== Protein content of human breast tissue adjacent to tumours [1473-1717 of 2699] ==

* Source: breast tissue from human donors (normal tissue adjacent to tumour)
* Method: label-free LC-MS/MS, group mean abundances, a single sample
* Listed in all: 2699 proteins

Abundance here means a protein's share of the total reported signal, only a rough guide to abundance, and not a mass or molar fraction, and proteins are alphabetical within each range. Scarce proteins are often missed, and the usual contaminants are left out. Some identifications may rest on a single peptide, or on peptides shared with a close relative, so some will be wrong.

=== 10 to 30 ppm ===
ADAR (Double-stranded RNA-specific adenosine deaminase); ALG1 (Chitobiosyldiphosphodolichol beta-mannosyltransferase); ALYREF (Aly/REF export factor); ARL3 (ADP-ribosylation factor-like protein 3); BID (BH3-interacting domain death agonist); C1QA (Complement C1q subcomponent subunit A); CCDC6 (Coiled-coil domain-containing protein 6); CISD1 (CDGSH iron-sulfur domain-containing protein 1); CNTFR (Ciliary neurotrophic factor receptor subunit alpha); CRAT (Carnitine O-acetyltransferase); CST3 (Cystatin-C); CTSC (Dipeptidyl peptidase 1); DBT (Dihydrolipoamide acetyltransferase component of pyruvate dehydrogenase complex); DGLUCY (D-glutamate cyclase, mitochondrial); DNHD1 (Dynein heavy chain domain-containing protein 1); DNM1 (Dynamin 1); EFEMP2 (EGF-containing fibulin-like extracellular matrix protein 2); EIF2S2 (Eukaryotic translation initiation factor 2 subunit 2); EIF3H (Eukaryotic translation initiation factor 3 subunit H); EIF4G1 (Eukaryotic translation initiation factor 4 gamma 1); EWSR1 (RNA-binding protein EWS); F12 (Coagulation factor XII); FAP (Prolyl endopeptidase FAP); FKBP2 (peptidylprolyl isomerase); FKBP3 (Peptidyl-prolyl cis-trans isomerase FKBP3); GOLPH3 (Golgi phosphoprotein 3); GSR (Glutathione reductase, mitochondrial); HDHD5 (Haloacid dehalogenase-like hydrolase domain-containing 5).
HEBP1 (Heme-binding protein 1); HNRNPH1 (Heterogeneous nuclear ribonucleoprotein H1); HNRNPH3 (Heterogeneous nuclear ribonucleoprotein H3); HPCAL1 (Hippocalcin-like protein 1); IDH3G (Isocitrate dehydrogenase [NAD] subunit gamma, mitochondrial); IGHV1OR15-1 (Immunoglobulin heavy variable 1/OR15-1 (non-functional)); ITIH3 (Inter-alpha-trypsin inhibitor heavy chain 3); LEMD2 (LEM domain-containing protein 2); LUC7L2 (Putative RNA-binding protein Luc7-like 2); MAGED2 (Melanoma-associated antigen D2); MATR3 (Matrin 3); ME1 (NADP-dependent malic enzyme); MGLL (Monoglyceride lipase); MRC2 (C-type mannose receptor 2); MTARC1 (Mitochondrial amidoxime reducing component 1); MTPN (Myotrophin); MYDGF (Myeloid derived growth factor); NPLOC4 (NPL4 homolog, ubiquitin recognition factor); NUP210 (Nuclear pore membrane glycoprotein 210); PAICS (Bifunctional phosphoribosylaminoimidazole carboxylase/phosphoribosylaminoimidazole succinocarboxamide synthetase); PDP1 ([Pyruvate dehydrogenase [acetyl-transferring]]-phosphatase 1, mitochondrial); PEPD (Peptidase D); PLVAP (Plasmalemma vesicle-associated protein); POFUT1 (GDP-fucose protein O-fucosyltransferase 1); PRKAR2A (cAMP-dependent protein kinase type II-alpha regulatory subunit); RAB6A (Ras-related protein Rab-6A); RALA (Ras-related protein Ral-A); RELA (Transcription factor p65).
RNASEK-C17orf49 (RNASEK-C17orf49 readthrough); RPA3 (Replication protein A 14 kDa subunit); RPL32 (Ribosomal protein L32); RPL35 (Large ribosomal subunit protein uL29); RPS28 (Small ribosomal subunit protein eS28); SCFD1 (Sec1 family domain-containing protein 1); SMC1A (Structural maintenance of chromosomes protein 1A); SNX6 (Sorting nexin); SPCS2 (Signal peptidase complex subunit 2); SSBP1 (Single-stranded DNA-binding protein, mitochondrial); TMX1 (Thioredoxin-related transmembrane protein 1); TNFAIP2 (Tumor necrosis factor alpha-induced protein 2); TNPO2 (Transportin-2); TRA2B (Transformer-2 protein homolog beta); TSG101 (Tumor susceptibility gene 101 protein).

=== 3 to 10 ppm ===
ABAT (4-aminobutyrate aminotransferase, mitochondrial); ABCF1 (ATP binding cassette subfamily F member 1); ABHD11 (sn-1-specific diacylglycerol lipase ABHD11); ABI1 (Abl interactor 1); ACSS3 (Acyl-CoA synthetase short-chain family member 3, mitochondrial); AGL (Glycogen debranching enzyme); AGPS (Alkylglycerone-phosphate synthase); AIF1 (Allograft inflammatory factor 1); ANG (Angiogenin); AP1B1 (AP-1 complex subunit beta-1); AP1M2 (Adaptor related protein complex 1 subunit mu 2); APPL1 (DCC-interacting protein 13-alpha); ATP6V1B2 (V-type proton ATPase subunit B, brain isoform); BAZ1B (Tyrosine-protein kinase BAZ1B); BCLAF1 (Bcl-2-associated transcription factor 1); BOLA2B (BolA family member 2B); BPHL (Serine hydrolase BPHL); BPNT2 (Golgi-resident adenosine 3',5'-bisphosphate 3'-phosphatase); BZW1 (eIF5-mimic protein 2); C8B (Complement C8 beta chain); CADM1 (Cell adhesion molecule 1).
CD151 (CD151 antigen); CDH11 (Cadherin-11); CISD2 (CDGSH iron-sulfur domain-containing protein 2); CKAP5 (Cytoskeleton-associated protein 5); CNPY4 (Protein canopy homolog 4); COL4A6 (Collagen type IV alpha 6 chain); COLGALT1 (Procollagen galactosyltransferase 1); COPS2 (COP9 signalosome complex subunit 2); COTL1 (Coactosin-like protein); CPXM1 (Probable carboxypeptidase X1); CTBP2 (C-terminal-binding protein 2); DAZAP1 (DAZ-associated protein 1); DBNL (Drebrin-like protein); DCTN2 (Dynactin subunit 2); DDX3X (RNA helicase); DPP3 (Dipeptidyl peptidase 3); DPP7 (Dipeptidyl peptidase 2); DPYD (Dihydropyrimidine dehydrogenase [NADP(+)]); DSP (Desmoplakin); E7EVH7 (Kinesin light chain); ECI2 (Enoyl-CoA delta isomerase 2).
ECM2 (Extracellular matrix protein 2); EIF1 (Eukaryotic translation initiation factor 1); ENPP6 (Glycerophosphocholine cholinephosphodiesterase ENPP6); ESYT2 (Extended synaptotagmin-2); FAM162A (Family with sequence similarity 162 member A); FARSA (Phenylalanine--tRNA ligase alpha subunit); FECH (Ferrochelatase, mitochondrial); FLNC (Filamin-C); G3BP2 (Ras GTPase-activating protein-binding protein 2); GALK1 (Galactokinase); GALM (Galactose mutarotase); GARS1 (Glycine--tRNA ligase); GLIPR2 (Golgi-associated plant pathogenesis-related protein 1); GLRX5 (Glutaredoxin-related protein 5, mitochondrial); GM2A (Ganglioside GM2 activator); GNA13 (Guanine nucleotide-binding protein subunit alpha-13); GRB2 (Growth factor receptor-bound protein 2); H1-10 (H1.10 linker histone); HDAC4 (Histone deacetylase); HLA-B (HLA class I histocompatibility antigen, B alpha chain); HLA-C (HLA class I histocompatibility antigen, C alpha chain).
IFIT1 (Antiviral innate immune response effector IFIT1); IGHV1-69D (Immunoglobulin heavy variable 1-69D); IGHV5-51 (Immunoglobulin heavy variable 5-51); IGLV1-51 (Immunoglobulin lambda variable 1-51); IPO4 (Importin-4); IPO7 (Importin-7); ITGAV (Integrin alpha-V); ITPR2 (Inositol 1,4,5-trisphosphate-gated calcium channel ITPR2); JUP (Junction plakoglobin); KPNA2 (Importin subunit alpha); LBP (Lipopolysaccharide-binding protein); LIMA1 (LIM domain and actin-binding protein 1); LYPLA2 (Acyl-protein thioesterase 2); LYVE1 (Lymphatic vessel endothelial hyaluronic acid receptor 1); MARCKS (Myristoylated alanine-rich C-kinase substrate); ME2 (NAD-dependent malic enzyme, mitochondrial); MED24 (Mediator of RNA polymerase II transcription subunit 24); MOGS (Mannosyl-oligosaccharide glucosidase); MRPS35 (Small ribosomal subunit protein mS35); MTAP (S-methyl-5'-thioadenosine phosphorylase); MZB1 (Marginal zone B- and B1-cell-specific protein).
NAP1L4 (Nucleosome assembly protein 1-like 4); NAPA (Alpha-soluble NSF attachment protein); NCOA5 (Nuclear receptor coactivator 5); NDRG1 (Protein NDRG1); NDUFA3 (NADH dehydrogenase [ubiquinone] 1 alpha subcomplex subunit 3); NDUFB9 (NADH dehydrogenase [ubiquinone] 1 beta subcomplex subunit 9); NDUFS4 (NADH dehydrogenase [ubiquinone] iron-sulfur protein 4, mitochondrial); NDUFS6 (NADH dehydrogenase [ubiquinone] iron-sulfur protein 6, mitochondrial); NIBAN2 (Protein Niban 2); NMT1 (Glycylpeptide N-tetradecanoyltransferase 1); NRM (Nurim); OSBP (Oxysterol-binding protein 1); OSBPL8 (Oxysterol-binding protein-related protein 8); PABPC4 (Polyadenylate-binding protein 4); PCK2 (Phosphoenolpyruvate carboxykinase [GTP], mitochondrial); PCYT1A (choline-phosphate cytidylyltransferase); PDLIM7 (PDZ and LIM domain protein 7); PITRM1 (Presequence protease, mitochondrial); PMPCB (Peptidase (Mitochondrial processing) beta, isoform CRA_c); POLR2C (DNA-directed RNA polymerase II subunit RPB3); PPIC (Peptidyl-prolyl cis-trans isomerase C).
PPT1 (Palmitoyl-protein thioesterase 1); PREP (Prolyl endopeptidase); PRKAG1 (5'-AMP-activated protein kinase subunit gamma-1); PRKRA (Interferon-inducible double-stranded RNA-dependent protein kinase activator A); PROS1 (Protein S); PRPF40A (Pre-mRNA processing factor 40 homolog A); PSMB9 (Proteasome subunit beta type-9); PSMC5 (26S proteasome regulatory subunit 8); PSMD1 (26S proteasome non-ATPase regulatory subunit 1); PSMF1 (Proteasome inhibitor PI31 subunit); PTK2 (non-specific protein-tyrosine kinase); PZP (Pregnancy zone protein); QNG1 (Queuosine 5'-phosphate N-glycosylase/hydrolase); RAD50 (DNA repair protein RAD50); RALY (RNA-binding protein Raly); RANBP1 (RAN binding protein 1); RBM12 (RNA-binding protein 12); RBM39 (RNA-binding protein 39); RIDA (2-iminobutanoate/2-iminopropanoate deaminase); RNMT (mRNA cap guanine-N(7) methyltransferase); RPL13A (60S ribosomal protein L13a).
RPS24 (40S ribosomal protein S24); RPS27L (40S ribosomal protein S27); RUVBL2 (RuvB-like 2); S100A16 (Protein S100-A16); SCRN2 (Secernin 2); SDF4 (45 kDa calcium-binding protein); SDHC (Succinate dehydrogenase cytochrome b560 subunit, mitochondrial); SDR39U1 (Epimerase family protein SDR39U1); SEC23A (Protein transport protein Sec23A); SEC23IP (SEC23-interacting protein); SEC24B (Protein transport protein Sec24B); SEPHS1 (Selenide, water dikinase 1); SERPINB6 (Serpin family B member 6); SF3A3 (Splicing factor 3A subunit 3); SF3B1 (Splicing factor 3B subunit 1); SFRP1 (Secreted frizzled-related protein 1); SH3GLB1 (Endophilin-B1); SIN3A (SIN3 transcription regulator family member A); SLC2A1 (Solute carrier family 2, facilitated glucose transporter member 1); SMARCD2 (SWI/SNF-related matrix-associated actin-dependent regulator of chromatin subfamily D member 2); SNX3 (Sorting nexin-3).
SNX9 (Sorting nexin 9); SPTA1 (Spectrin alpha chain, erythrocytic 1); SRRT (Serrate RNA effector molecule homolog); SRSF9 (Serine/arginine-rich splicing factor 9); SSR3 (Translocon-associated protein subunit gamma); STOML2 (Stomatin-like protein 2, mitochondrial); STRAP (Serine-threonine kinase receptor-associated protein); STT3B (Dolichyl-diphosphooligosaccharide--protein glycosyltransferase subunit STT3B); STX4 (Syntaxin-4); SUSD2 (Sushi domain-containing protein 2); SYNJ2BP-COX16 (Cytochrome c oxidase assembly protein COX16 homolog, mitochondrial); TACSTD2 (Tumor-associated calcium signal transducer 2); TBCA (Tubulin-specific chaperone A); TCEA1 (Transcription elongation factor); TGM2 (Protein-glutamine gamma-glutamyltransferase 2); TIMP1 (Metalloproteinase inhibitor 1); TMED2 (Transmembrane emp24 domain-containing protein 2); TNKS1BP1 (182 kDa tankyrase-1-binding protein); TRAP1 (Heat shock protein 75 kDa, mitochondrial); TRMT112 (Multifunctional methyltransferase subunit TRM112-like protein); TTC38 (Tetratricopeptide repeat protein 38).
VBP1 (Prefoldin subunit 3); VKORC1L1 (vitamin-K-epoxide reductase (warfarin-sensitive)); VPS25 (Vacuolar protein-sorting-associated protein 25); VPS45 (Vacuolar protein sorting 45 homolog); VPS4B (Vacuolar protein sorting-associated protein 4B); WDR43 (WD repeat-containing protein 43).